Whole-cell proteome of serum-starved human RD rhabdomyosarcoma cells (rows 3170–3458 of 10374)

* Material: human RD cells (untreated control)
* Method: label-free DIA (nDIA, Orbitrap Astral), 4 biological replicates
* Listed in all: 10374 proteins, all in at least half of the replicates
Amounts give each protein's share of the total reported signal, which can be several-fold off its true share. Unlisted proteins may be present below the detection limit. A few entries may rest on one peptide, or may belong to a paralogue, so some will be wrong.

| rank | symbol | accession | description | amount (ppm) |
| --- | --- | --- | --- | --- |
| 3170 | DOCK10 | Q96BY6 | Dedicator of cytokinesis protein 10 | 42 |
| 3171 | NFYB | P25208 | Nuclear transcription factor Y subunit beta | 42 |
| 3172 | ARMC9 | Q7Z3E5 | LisH domain-containing protein ARMC9 | 42 |
| 3173 | COG6 | Q9Y2V7 | Conserved oligomeric Golgi complex subunit 6 | 42 |
| 3174 | CTTNBP2NL | Q9P2B4 | CTTNBP2 N-terminal-like protein | 42 |
| 3175 | WASHC4 | Q2M389 | WASH complex subunit 4 | 42 |
| 3176 | RMND1 | Q9NWS8 | Required for meiotic nuclear division protein 1 homolog | 42 |
| 3177 | LRRFIP2 | Q9Y608 | Leucine-rich repeat flightless-interacting protein 2 | 42 |
| 3178 | HDAC6 | Q9UBN7 | Protein deacetylase HDAC6 | 42 |
| 3179 | DNAJC13 | O75165 | DnaJ homolog subfamily C member 13 | 42 |
| 3180 | STAMBP | O95630 | STAM-binding protein | 42 |
| 3181 | BTAF1 | O14981 | TATA-binding protein-associated factor 172 | 42 |
| 3182 | SBNO1 | A3KN83 | Protein strawberry notch homolog 1 | 42 |
| 3183 | ERI1 | Q8IV48 | 3'-5' exoribonuclease 1 | 42 |
| 3184 | COL14A1 | Q05707 | Collagen alpha-1(XIV) chain | 42 |
| 3185 | PATL1 | Q86TB9 | Protein PAT1 homolog 1 | 42 |
| 3186 | DPF2 | Q92785 | Zinc finger protein ubi-d4 | 42 |
| 3187 | MRPS6 | P82932 | Small ribosomal subunit protein bS6m | 42 |
| 3188 | MT-ATP6 | P00846 | ATP synthase F(0) complex subunit a | 42 |
| 3189 | RBM26 | Q5T8P6 | RNA-binding protein 26 | 42 |
| 3190 | NIT1 | Q86X76 | Deaminated glutathione amidase | 42 |
| 3191 | PXDN | Q92626 | Peroxidasin homolog | 42 |
| 3192 | MAN2C1 | Q9NTJ4 | Alpha-mannosidase 2C1 | 42 |
| 3193 | ATXN3 | P54252 | Ataxin-3 | 42 |
| 3194 | COX19 | Q49B96 | Cytochrome c oxidase assembly protein COX19 | 42 |
| 3195 | FXN | Q16595 | Frataxin, mitochondrial | 42 |
| 3196 | ABHD12 | Q8N2K0 | Lysophosphatidylserine lipase ABHD12 | 42 |
| 3197 | ZWILCH | Q9H900 | Protein zwilch homolog | 42 |
| 3198 | INTS3 | Q68E01 | Integrator complex subunit 3 | 42 |
| 3199 | GCC1 | Q96CN9 | GRIP and coiled-coil domain-containing protein 1 | 42 |
| 3200 | CHID1 | Q9BWS9 | Chitinase domain-containing protein 1 | 42 |
| 3201 | PURA | Q00577 | Transcriptional activator protein Pur-alpha | 42 |
| 3202 | CHMP2A | O43633 | Charged multivesicular body protein 2a | 42 |
| 3203 | SRGAP2 | O75044 | SLIT-ROBO Rho GTPase-activating protein 2 | 42 |
| 3204 | CHD1L | Q86WJ1 | Chromodomain-helicase-DNA-binding protein 1-like | 42 |
| 3205 | CHUK | O15111 | Inhibitor of nuclear factor kappa-B kinase subunit alpha | 42 |
| 3206 | EPB41L3 | Q9Y2J2 | Band 4.1-like protein 3 | 42 |
| 3207 | FKBP5 | Q13451 | Peptidyl-prolyl cis-trans isomerase FKBP5 | 42 |
| 3208 | POTEKP | Q9BYX7 | Putative beta-actin-like protein 3 | 42 |
| 3209 | DNMBP | Q6XZF7 | Dynamin-binding protein | 42 |
| 3210 | CHMP4A | Q9BY43 | Charged multivesicular body protein 4a | 42 |
| 3211 | PUM3 | Q15397 | Pumilio homolog 3 | 42 |
| 3212 | NAT14 | Q8WUY8 | Probable N-acetyltransferase 14 | 42 |
| 3213 | NCK2 | O43639 | Cytoplasmic protein NCK2 | 42 |
| 3214 | TFIP11 | Q9UBB9 | Tuftelin-interacting protein 11 | 42 |
| 3215 | ADIRF | Q15847 | Adipogenesis regulatory factor | 42 |
| 3216 | CORO1A | P31146 | Coronin-1A | 42 |
| 3217 | FCF1 | Q9Y324 | rRNA-processing protein FCF1 homolog | 42 |
| 3218 | PIGK | Q92643 | GPI-anchor transamidase | 41 |
| 3219 | COPS7A | Q9UBW8 | COP9 signalosome complex subunit 7a | 41 |
| 3220 | PNPO | Q9NVS9 | Pyridoxine-5'-phosphate oxidase | 41 |
| 3221 | APOOL | Q6UXV4 | MICOS complex subunit MIC27 | 41 |
| 3222 | TRRAP | Q9Y4A5 | Transformation/transcription domain-associated protein | 41 |
| 3223 | RRAS2 | P62070 | Ras-related protein R-Ras2 | 41 |
| 3224 | PRRC2B | Q5JSZ5 | Protein PRRC2B | 41 |
| 3225 | INTS11 | Q5TA45 | Integrator complex subunit 11 | 41 |
| 3226 | DCUN1D5 | Q9BTE7 | DCN1-like protein 5 | 41 |
| 3227 | SLC25A20 | O43772 | Mitochondrial carnitine/acylcarnitine carrier protein | 41 |
| 3228 | RPS19BP1 | Q86WX3 | Active regulator of SIRT1 | 41 |
| 3229 | UBL4A | P11441 | Ubiquitin-like protein 4A | 41 |
| 3230 | EXOSC1 | Q9Y3B2 | Exosome complex component CSL4 | 41 |
| 3231 | HSF1 | Q00613 | Heat shock factor protein 1 | 41 |
| 3232 | LPCAT3 | Q6P1A2 | Lysophospholipid acyltransferase 5 | 41 |
| 3233 | PEX11B | O96011 | Peroxisomal membrane protein 11B | 41 |
| 3234 | CLIP2 | Q9UDT6 | CAP-Gly domain-containing linker protein 2 | 41 |
| 3235 | FAM124A | Q86V42 | Protein FAM124A | 41 |
| 3236 | CEP131 | Q9UPN4 | Centrosomal protein of 131 kDa | 41 |
| 3237 | ASCC3 | Q8N3C0 | Activating signal cointegrator 1 complex subunit 3 | 41 |
| 3238 | SYNM | O15061 | Synemin | 41 |
| 3239 | ALDH4A1 | P30038 | Delta-1-pyrroline-5-carboxylate dehydrogenase, mitochondrial | 41 |
| 3240 | UBE2Z | Q9H832 | Ubiquitin-conjugating enzyme E2 Z | 41 |
| 3241 | POLR1B | Q9H9Y6 | DNA-directed RNA polymerase I subunit RPA2 | 41 |
| 3242 | ASAP1 | Q9ULH1 | Arf-GAP with SH3 domain, ANK repeat and PH domain-containing protein 1 | 41 |
| 3243 | YRDC | Q86U90 | Threonylcarbamoyl-AMP synthase | 41 |
| 3244 | VPS33A | Q96AX1 | Vacuolar protein sorting-associated protein 33A | 41 |
| 3245 | STARD7 | Q9NQZ5 | StAR-related lipid transfer protein 7, mitochondrial | 41 |
| 3246 | CWC15 | Q9P013 | Spliceosome-associated protein CWC15 homolog | 41 |
| 3247 | TNNI1 | P19237 | Troponin I, slow skeletal muscle | 41 |
| 3248 | TAB1 | Q15750 | TGF-beta-activated kinase 1 and MAP3K7-binding protein 1 | 41 |
| 3249 | GPAA1 | O43292 | GPI-anchor transamidase component GPAA1 | 41 |
| 3250 | CCDC43 | Q96MW1 | Coiled-coil domain-containing protein 43 | 41 |
| 3251 | EBF2 | Q9HAK2 | Transcription factor COE2 | 41 |
| 3252 | ERGIC3 | Q9Y282 | Endoplasmic reticulum-Golgi intermediate compartment protein 3 | 41 |
| 3253 | MYO18A | Q92614 | Unconventional myosin-XVIIIa | 41 |
| 3254 | GTF2E1 | P29083 | General transcription factor IIE subunit 1 | 41 |
| 3255 | BRCC3 | P46736 | Lys-63-specific deubiquitinase BRCC36 | 41 |
| 3256 | RBBP5 | Q15291 | Retinoblastoma-binding protein 5 | 41 |
| 3257 | RIOX2 | Q8IUF8 | Ribosomal oxygenase 2 | 41 |
| 3258 | UBE2D1 | P51668 | Ubiquitin-conjugating enzyme E2 D1 | 41 |
| 3259 | MECP2 | P51608 | Methyl-CpG-binding protein 2 | 41 |
| 3260 | AGPAT5 | Q9NUQ2 | 1-acyl-sn-glycerol-3-phosphate acyltransferase epsilon | 41 |
| 3261 | MFN2 | O95140 | Mitofusin-2 | 41 |
| 3262 | HDDC2 | Q7Z4H3 | 5'-deoxynucleotidase HDDC2 | 41 |
| 3263 | GIT1 | Q9Y2X7 | ARF GTPase-activating protein GIT1 | 41 |
| 3264 | EIF1AX | P47813 | Eukaryotic translation initiation factor 1A, X-chromosomal | 41 |
| 3265 | YAP1 | P46937 | Transcriptional coactivator YAP1 | 41 |
| 3266 | CKMT1A | P12532 | Creatine kinase U-type, mitochondrial | 41 |
| 3267 | DMAP1 | Q9NPF5 | DNA methyltransferase 1-associated protein 1 | 41 |
| 3268 | GGA2 | Q9UJY4 | ADP-ribosylation factor-binding protein GGA2 | 41 |
| 3269 | RAB9A | P51151 | Ras-related protein Rab-9A | 41 |
| 3270 | MPG | P29372 | DNA-3-methyladenine glycosylase | 41 |
| 3271 | ITGAL | P20701 | Integrin alpha-L | 41 |
| 3272 | PML | P29590 | Protein PML | 41 |
| 3273 | COL6A2 | P12110 | Collagen alpha-2(VI) chain | 41 |
| 3274 | PTP4A2 | Q12974 | Protein tyrosine phosphatase type IVA 2 | 41 |
| 3275 | SHMT1 | P34896 | Serine hydroxymethyltransferase, cytosolic | 41 |
| 3276 | UTP25 | Q68CQ4 | U3 small nucleolar RNA-associated protein 25 homolog | 40 |
| 3277 | UNC45B | Q8IWX7 | Protein unc-45 homolog B | 40 |
| 3278 | PAWR | Q96IZ0 | PRKC apoptosis WT1 regulator protein | 40 |
| 3279 | DIS3L2 | Q8IYB7 | DIS3-like exonuclease 2 | 40 |
| 3280 | URM1 | Q9BTM9 | Ubiquitin-related modifier 1 | 40 |
| 3281 | TERF2IP | Q9NYB0 | Telomeric repeat-binding factor 2-interacting protein 1 | 40 |
| 3282 | UBE4B | O95155 | Ubiquitin conjugation factor E4 B | 40 |
| 3283 | FAM91A1 | Q658Y4 | Protein FAM91A1 | 40 |
| 3284 | PDXP | Q96GD0 | Chronophin | 40 |
| 3285 | DNAAF10 | Q96MX6 | Dynein axonemal assembly factor 10 | 40 |
| 3286 | TMED1 | Q13445 | Transmembrane emp24 domain-containing protein 1 | 40 |
| 3287 | KIF4A | O95239 | Chromosome-associated kinesin KIF4A | 40 |
| 3288 | ABRAXAS2 | Q15018 | BRISC complex subunit Abraxas 2 | 40 |
| 3289 | USP19 | O94966 | Ubiquitin carboxyl-terminal hydrolase 19 | 40 |
| 3290 | HCFC2 | Q9Y5Z7 | Host cell factor 2 | 40 |
| 3291 | WTAP | Q15007 | Pre-mRNA-splicing regulator WTAP | 40 |
| 3292 | FN3K | Q9H479 | Fructosamine-3-kinase | 40 |
| 3293 | FAR1 | Q8WVX9 | Fatty acyl-CoA reductase 1 | 40 |
| 3294 | ATPAF1 | Q5TC12 | ATP synthase mitochondrial F1 complex assembly factor 1 | 40 |
| 3295 | MLH1 | P40692 | DNA mismatch repair protein Mlh1 | 40 |
| 3296 | SNRNP27 | Q8WVK2 | U4/U6.U5 small nuclear ribonucleoprotein 27 kDa protein | 40 |
| 3297 | LCLAT1 | Q6UWP7 | Lysocardiolipin acyltransferase 1 | 40 |
| 3298 | SAMD9 | Q5K651 | Sterile alpha motif domain-containing protein 9 | 40 |
| 3299 | TACC1 | O75410 | Transforming acidic coiled-coil-containing protein 1 | 40 |
| 3300 | CPD | O75976 | Carboxypeptidase D | 40 |
| 3301 | ESF1 | Q9H501 | ESF1 homolog | 40 |
| 3302 | ANKZF1 | Q9H8Y5 | tRNA endonuclease ANKZF1 | 40 |
| 3303 | CCNB1 | P14635 | G2/mitotic-specific cyclin-B1 | 40 |
| 3304 | MAN1B1 | Q9UKM7 | Endoplasmic reticulum mannosyl-oligosaccharide 1,2-alpha-mannosidase | 40 |
| 3305 | MARCHF5 | Q9NX47 | E3 ubiquitin-protein ligase MARCHF5 | 40 |
| 3306 | TELO2 | Q9Y4R8 | Telomere length regulation protein TEL2 homolog | 40 |
| 3307 | RBM19 | Q9Y4C8 | Probable RNA-binding protein 19 | 40 |
| 3308 | NUDT16L1 | Q9BRJ7 | Tudor-interacting repair regulator protein | 40 |
| 3309 | ATM | Q13315 | Serine-protein kinase ATM | 40 |
| 3310 | COA7 | Q96BR5 | Cytochrome c oxidase assembly factor 7 | 40 |
| 3311 | ERI3 | O43414 | ERI1 exoribonuclease 3 | 40 |
| 3312 | RIF1 | Q5UIP0 | Telomere-associated protein RIF1 | 40 |
| 3313 | EMC4 | Q5J8M3 | ER membrane protein complex subunit 4 | 40 |
| 3314 | STUB1 | Q9UNE7 | E3 ubiquitin-protein ligase CHIP | 40 |
| 3315 | ARID1A | O14497 | AT-rich interactive domain-containing protein 1A | 40 |
| 3316 | EI24 | O14681 | Etoposide-induced protein 2.4 homolog | 40 |
| 3317 | INPPL1 | O15357 | Phosphatidylinositol 3,4,5-trisphosphate 5-phosphatase 2 | 40 |
| 3318 | GAMT | Q14353 | Guanidinoacetate N-methyltransferase | 39 |
| 3319 | NECAP1 | Q8NC96 | Adaptin ear-binding coat-associated protein 1 | 39 |
| 3320 | SENP3 | Q9H4L4 | Sentrin-specific protease 3 | 39 |
| 3321 | RAB8B | Q92930 | Ras-related protein Rab-8B | 39 |
| 3322 | HELLS | Q9NRZ9 | Lymphoid-specific helicase | 39 |
| 3323 | FHIP2A | Q5W0V3 | FHF complex subunit HOOK interacting protein 2A | 39 |
| 3324 | PDHX | O00330 | Pyruvate dehydrogenase protein X component, mitochondrial | 39 |
| 3325 | HOOK3 | Q86VS8 | Protein Hook homolog 3 | 39 |
| 3326 | CHAF1B | Q13112 | Chromatin assembly factor 1 subunit B | 39 |
| 3327 | DHRS4 | Q9BTZ2 | Dehydrogenase/reductase SDR family member 4 | 39 |
| 3328 | PPAN | Q9NQ55 | Suppressor of SWI4 1 homolog | 39 |
| 3329 | EIF2AK4 | Q9P2K8 | eIF-2-alpha kinase GCN2 | 39 |
| 3330 | NUBP1 | P53384 | Cytosolic Fe-S cluster assembly factor NUBP1 | 39 |
| 3331 | AGO2 | Q9UKV8 | Protein argonaute-2 | 39 |
| 3332 | NME3 | Q13232 | Nucleoside diphosphate kinase 3 | 39 |
| 3333 | SIN3A | Q96ST3 | Paired amphipathic helix protein Sin3a | 39 |
| 3334 | GOSR2 | O14653 | Golgi SNAP receptor complex member 2 | 39 |
| 3335 | MMGT1 | Q8N4V1 | ER membrane protein complex subunit 5 | 39 |
| 3336 | FSD1 | Q9BTV5 | Fibronectin type III and SPRY domain-containing protein 1 | 39 |
| 3337 | TBC1D24 | Q9ULP9 | TBC1 domain family member 24 | 39 |
| 3338 | AP1S1 | P61966 | AP-1 complex subunit sigma-1A | 39 |
| 3339 | ARHGEF40 | Q8TER5 | Rho guanine nucleotide exchange factor 40 | 39 |
| 3340 | TRMT1L | Q7Z2T5 | tRNA (guanine(27)-N(2))-dimethyltransferase | 39 |
| 3341 | UFSP2 | Q9NUQ7 | Ufm1-specific protease 2 | 39 |
| 3342 | GTPBP1 | O00178 | GTP-binding protein 1 | 39 |
| 3343 | VTI1B | Q9UEU0 | Vesicle transport through interaction with t-SNAREs homolog 1B | 39 |
| 3344 | NAV1 | Q8NEY1 | Neuron navigator 1 | 39 |
| 3345 | SMAD9 | O15198 | Mothers against decapentaplegic homolog 9 | 39 |
| 3346 | TMEM87A | Q8NBN3 | Transmembrane protein 87A | 39 |
| 3347 | MCAM | P43121 | Cell surface glycoprotein MUC18 | 39 |
| 3348 | NUDT2 | P50583 | Bis(5'-nucleosyl)-tetraphosphatase [asymmetrical] | 39 |
| 3349 | KIDINS220 | Q9ULH0 | Kinase D-interacting substrate of 220 kDa | 39 |
| 3350 | PCCB | P05166 | Propionyl-CoA carboxylase beta chain, mitochondrial | 39 |
| 3351 | IPO11 | Q9UI26 | Importin-11 | 39 |
| 3352 | CDC42EP2 | O14613 | Cdc42 effector protein 2 | 39 |
| 3353 | BCAR1 | P56945 | Breast cancer anti-estrogen resistance protein 1 | 39 |
| 3354 | DDI2 | Q5TDH0 | Protein DDI1 homolog 2 | 39 |
| 3355 | AIDA | Q96BJ3 | Axin interactor, dorsalization-associated protein | 39 |
| 3356 | POLD2 | P49005 | DNA polymerase delta subunit 2 | 39 |
| 3357 | DLGAP5 | Q15398 | Disks large-associated protein 5 | 39 |
| 3358 | MYBPH | Q13203 | Myosin-binding protein H | 39 |
| 3359 | B3GAT3 | O94766 | Galactosylgalactosylxylosylprotein 3-beta-glucuronosyltransferase 3 | 39 |
| 3360 | UBE2J1 | Q9Y385 | Ubiquitin-conjugating enzyme E2 J1 | 39 |
| 3361 | TP53BP2 | Q13625 | Apoptosis-stimulating of p53 protein 2 | 38 |
| 3362 | ARIH1 | Q9Y4X5 | E3 ubiquitin-protein ligase ARIH1 | 38 |
| 3363 | TARBP2 | Q15633 | RISC-loading complex subunit TARBP2 | 38 |
| 3364 | HS2ST1 | Q7LGA3 | Heparan sulfate 2-O-sulfotransferase 1 | 38 |
| 3365 | MRPS26 | Q9BYN8 | Small ribosomal subunit protein mS26 | 38 |
| 3366 | DNPH1 | O43598 | 5-hydroxymethyl-dUMP N-hydrolase | 38 |
| 3367 | L1CAM | P32004 | Neural cell adhesion molecule L1 | 38 |
| 3368 | ERG28 | Q9UKR5 | Ergosterol biosynthetic protein 28 homolog | 38 |
| 3369 | CERT1 | Q9Y5P4 | Ceramide transfer protein | 38 |
| 3370 | PUM2 | Q8TB72 | Pumilio homolog 2 | 38 |
| 3371 | MATK | P42679 | Megakaryocyte-associated tyrosine-protein kinase | 38 |
| 3372 | CIAO2A | Q9H5X1 | Cytosolic iron-sulfur assembly component 2A | 38 |
| 3373 | AUH | Q13825 | Methylglutaconyl-CoA hydratase, mitochondrial | 38 |
| 3374 | RIMBP2 | O15034 | RIMS-binding protein 2 | 38 |
| 3375 | PDE6D | O43924 | Retinal rod rhodopsin-sensitive cGMP 3',5'-cyclic phosphodiesterase subunit delta | 38 |
| 3376 | PEX3 | P56589 | Peroxisomal biogenesis factor 3 | 38 |
| 3377 | L3HYPDH | Q96EM0 | Trans-3-hydroxy-L-proline dehydratase | 38 |
| 3378 | MED1 | Q15648 | Mediator of RNA polymerase II transcription subunit 1 | 38 |
| 3379 | CD46 | P15529 | Membrane cofactor protein | 38 |
| 3380 | TARS2 | Q9BW92 | Threonine--tRNA ligase, mitochondrial | 38 |
| 3381 | MYO5B | Q9ULV0 | Unconventional myosin-Vb | 38 |
| 3382 | ITSN1 | Q15811 | Intersectin-1 | 38 |
| 3383 | RSF1 | Q96T23 | Remodeling and spacing factor 1 | 38 |
| 3384 | TBC1D9B | Q66K14 | TBC1 domain family member 9B | 38 |
| 3385 | MRPL2 | Q5T653 | Large ribosomal subunit protein uL2m | 38 |
| 3386 | NLE1 | Q9NVX2 | Notchless protein homolog 1 | 38 |
| 3387 | DPP7 | Q9UHL4 | Dipeptidyl peptidase 2 | 38 |
| 3388 | NME4 | O00746 | Nucleoside diphosphate kinase, mitochondrial | 38 |
| 3389 | CCDC12 | Q8WUD4 | Coiled-coil domain-containing protein 12 | 38 |
| 3390 | ARFGAP3 | Q9NP61 | ADP-ribosylation factor GTPase-activating protein 3 | 38 |
| 3391 | PCLAF | Q15004 | PCNA-associated factor | 38 |
| 3392 | FBXO22 | Q8NEZ5 | F-box only protein 22 | 38 |
| 3393 | KDELR2 | P33947 | ER lumen protein-retaining receptor 2 | 38 |
| 3394 | WDR45B | Q5MNZ6 | WD repeat domain phosphoinositide-interacting protein 3 | 38 |
| 3395 | NFYC | Q13952 | Nuclear transcription factor Y subunit gamma | 38 |
| 3396 | ZNHIT6 | Q9NWK9 | Box C/D snoRNA protein 1 | 38 |
| 3397 | ERCC2 | P18074 | General transcription and DNA repair factor IIH helicase subunit XPD | 38 |
| 3398 | DCTN5 | Q9BTE1 | Dynactin subunit 5 | 38 |
| 3399 | USP8 | P40818 | Ubiquitin carboxyl-terminal hydrolase 8 | 38 |
| 3400 | MED24 | O75448 | Mediator of RNA polymerase II transcription subunit 24 | 38 |
| 3401 | RABEPK | Q7Z6M1 | Rab9 effector protein with kelch motifs | 38 |
| 3402 | DNAJB4 | Q9UDY4 | DnaJ homolog subfamily B member 4 | 38 |
| 3403 | NOL3 | O60936 | Nucleolar protein 3 | 38 |
| 3404 | HIP1R | O75146 | Huntingtin-interacting protein 1-related protein | 38 |
| 3405 | HIKESHI | Q53FT3 | Protein Hikeshi | 37 |
| 3406 | HMBS | P08397 | Porphobilinogen deaminase | 37 |
| 3407 | RBPJ | Q06330 | Recombining binding protein suppressor of hairless | 37 |
| 3408 | SRP19 | P09132 | Signal recognition particle 19 kDa protein | 37 |
| 3409 | SNX4 | O95219 | Sorting nexin-4 | 37 |
| 3410 | NOSTRIN | Q8IVI9 | Nostrin | 37 |
| 3411 | CCN1 | O00622 | CCN family member 1 | 37 |
| 3412 | TRNT1 | Q96Q11 | CCA tRNA nucleotidyltransferase 1, mitochondrial | 37 |
| 3413 | MTMR2 | Q13614 | Phosphatidylinositol-3,5-bisphosphate 3-phosphatase MTMR2 | 37 |
| 3414 | PLXNB2 | O15031 | Plexin-B2 | 37 |
| 3415 | ATP2A1 | O14983 | Sarcoplasmic/endoplasmic reticulum calcium ATPase 1 | 37 |
| 3416 | RAB27A | P51159 | Ras-related protein Rab-27A | 37 |
| 3417 | TEX264 | Q9Y6I9 | Testis-expressed protein 264 | 37 |
| 3418 | TOX4 | O94842 | TOX high mobility group box family member 4 | 37 |
| 3419 | MEAK7 | Q6P9B6 | MTOR-associated protein MEAK7 | 37 |
| 3420 | ABI1 | Q8IZP0 | Abl interactor 1 | 37 |
| 3421 | MRPL57 | Q9BQC6 | Large ribosomal subunit protein mL63 | 37 |
| 3422 | METTL16 | Q86W50 | RNA N(6)-adenosine-methyltransferase METTL16 | 37 |
| 3423 | SMAP1 | Q8IYB5 | Stromal membrane-associated protein 1 | 37 |
| 3424 | WIPI2 | Q9Y4P8 | WD repeat domain phosphoinositide-interacting protein 2 | 37 |
| 3425 | RANBP6 | O60518 | Ran-binding protein 6 | 37 |
| 3426 | HMGCL | P35914 | Hydroxymethylglutaryl-CoA lyase, mitochondrial | 37 |
| 3427 | TBC1D5 | Q92609 | TBC1 domain family member 5 | 37 |
| 3428 | FTSJ1 | Q9UET6 | tRNA (cytidine(32)/guanosine(34)-2'-O)-methyltransferase | 37 |
| 3429 | DNAJB12 | Q9NXW2 | DnaJ homolog subfamily B member 12 | 37 |
| 3430 | NBAS | A2RRP1 | NBAS subunit of NRZ tethering complex | 37 |
| 3431 | CREBBP | Q92793 | CREB-binding protein | 37 |
| 3432 | TRAM1 | Q15629 | Translocating chain-associated membrane protein 1 | 37 |
| 3433 | ALDH6A1 | Q02252 | Methylmalonate-semialdehyde/malonate-semialdehyde dehydrogenase [acylating], mitochondrial | 37 |
| 3434 | CRIPT | Q9P021 | Cysteine-rich PDZ-binding protein | 37 |
| 3435 | ZMYND8 | Q9ULU4 | MYND-type zinc finger-containing chromatin reader ZMYND8 | 37 |
| 3436 | MRPL27 | Q9P0M9 | Large ribosomal subunit protein bL27m | 37 |
| 3437 | MT-ND4 | P03905 | NADH-ubiquinone oxidoreductase chain 4 | 37 |
| 3438 | SUGP2 | Q8IX01 | SURP and G-patch domain-containing protein 2 | 37 |
| 3439 | NEU1 | Q99519 | Sialidase-1 | 37 |
| 3440 | MPC2 | O95563 | Mitochondrial pyruvate carrier 2 | 37 |
| 3441 | SMPX | Q9UHP9 | Small muscular protein | 37 |
| 3442 | PCYT1B | Q9Y5K3 | Choline-phosphate cytidylyltransferase B | 37 |
| 3443 | SLC44A2 | Q8IWA5 | Choline transporter-like protein 2 | 37 |
| 3444 | SPC25 | Q9HBM1 | Kinetochore protein Spc25 | 37 |
| 3445 | CHD8 | Q9HCK8 | Chromodomain-helicase-DNA-binding protein 8 | 37 |
| 3446 | SLAIN2 | Q9P270 | SLAIN motif-containing protein 2 | 37 |
| 3447 | CCDC22 | O60826 | Coiled-coil domain-containing protein 22 | 37 |
| 3448 | HLA-C | P10321 | HLA class I histocompatibility antigen, C alpha chain | 37 |
| 3449 | EBF3 | Q9H4W6 | Transcription factor COE3 | 37 |
| 3450 | EARS2 | Q5JPH6 | Nondiscriminating glutamyl-tRNA synthetase EARS2, mitochondrial | 37 |
| 3451 | CD99L2 | Q8TCZ2 | CD99 antigen-like protein 2 | 37 |
| 3452 | SLC2A14 | Q8TDB8 | Solute carrier family 2, facilitated glucose transporter member 14 | 37 |
| 3453 | STK3 | Q13188 | Serine/threonine-protein kinase 3 | 37 |
| 3454 | ELOVL1 | Q9BW60 | Very long chain fatty acid elongase 1 | 37 |
| 3455 | NACA4P | Q9BZK3 | Putative nascent polypeptide-associated complex subunit alpha-like protein | 37 |
| 3456 | TRAPPC4 | Q9Y296 | Trafficking protein particle complex subunit 4 | 37 |
| 3457 | B4GALT1 | P15291 | Beta-1,4-galactosyltransferase 1 | 37 |
| 3458 | PIK3R4 | Q99570 | Phosphoinositide 3-kinase regulatory subunit 4 | 37 |